# LOC100802084 – Transmembrane 9 superfamily member, Glycine max

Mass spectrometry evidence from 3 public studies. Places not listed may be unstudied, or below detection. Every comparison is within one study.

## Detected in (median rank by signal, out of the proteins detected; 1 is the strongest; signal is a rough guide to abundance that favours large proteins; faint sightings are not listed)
  seed; #2300 of 3500 (1 study)
  leaf; #3600 of 7200 (1 study)
  root; #3300 of 5500 (1 study)

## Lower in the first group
  flooding (2 days) vs non-flooded, in wild type — roots including hypocotyl of 4-day-old soybean seedlings, cultivar Enrei — 1.6-fold (n=3)
  flooding (2 days) vs non-flooded, in mutant line — roots including hypocotyl of 4-day-old soybean seedlings, flooding-tolerant mutant line — 2-fold (n=3)